**F-actin-capping protein subunit beta (CAPZB) in Bos taurus**

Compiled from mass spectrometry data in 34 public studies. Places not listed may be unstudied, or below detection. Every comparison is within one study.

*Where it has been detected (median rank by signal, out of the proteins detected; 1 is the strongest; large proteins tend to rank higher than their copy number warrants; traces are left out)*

  sperm	no. 52 of 1700 (3 studies, 41 to 66)
  soft palate epithelial cells (Bos taurus with Foot-and-mouth disease virus)	no. 120 of 2400 (1 study)
  peripheral blood lymphocytes	no. 130 of 1900 (1 study)
  submandibular gland	no. 190 of 3100 (1 study)
  MDBK cells	no. 260 of 3100 (1 study)
  milk somatic cells	no. 180 of 1500 (1 study)
  myoblasts	no. 340 of 4800 (1 study)
  MDBK cells (Bos taurus with Caprine alphaherpesvirus 1)	no. 290 of 3100 (1 study)
  endometrial epithelial cells	no. 240 of 1700 (1 study)
  longissimus thoracis muscle	no. 150 of 600 (1 study)
  testis	no. 440 of 4400 (1 study)
  kidney	no. 490 of 5200 (1 study)
  skeletal muscle	no. 220 of 940 (1 study)
  rumen epithelium	no. 390 of 3000 (1 study)
  corpus luteum	no. 310 of 1700 (1 study)
  liver	no. 230 of 720 (1 study)
  blastocyst	no. 470 of 2200 (2 studies, 280 to 670)
  cerebral cortex	no. 370 of 1200 (1 study)
  8-12 cell embryo	no. 440 of 1600 (1 study)
  anterior pituitary	no. 680 of 3800 (1 study)
  oocytes	no. 300 of 700 (2 studies, 260 to 350)
  cumulus cells	no. 540 of 2100 (1 study)
  arcuate nucleus	no. 760 of 4300 (1 study)
  granulosa cells	no. 760 of 4100 (1 study)
  embryo	no. 560 of 1700 (1 study)
  vitreous humor	no. 530 of 1200 (1 study)
  4-6 cell embryo	no. 660 of 1600 (1 study)

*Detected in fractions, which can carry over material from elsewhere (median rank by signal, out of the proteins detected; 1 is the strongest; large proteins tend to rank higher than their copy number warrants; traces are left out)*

  heart, mitochondria	no. 520 of 3500 (1 study)
  oviduct, decellularized extracellular matrix	no. 440 of 2500 (1 study)
  uterine fluid, extracellular vesicles	no. 390 of 1600 (2 studies, 330 to 450)
  ovarian medulla, decellularized extracellular matrix	no. 500 of 2200 (1 study)
  endometrium, decellularized extracellular matrix	no. 540 of 1900 (1 study)
  ovarian cortex, decellularized extracellular matrix	no. 540 of 1900 (1 study)
  rod outer segments, membranes	no. 800 of 2900 (1 study)

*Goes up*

  culture medium of knee articular cartilage explants from 1-2-week-old calves | dexamethasone vs untreated | 2.4× (n=3)

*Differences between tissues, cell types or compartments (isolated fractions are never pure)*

  Bos taurus decellularized extracellular matrix | endometrium vs oviduct | 1.5× lower (n=10)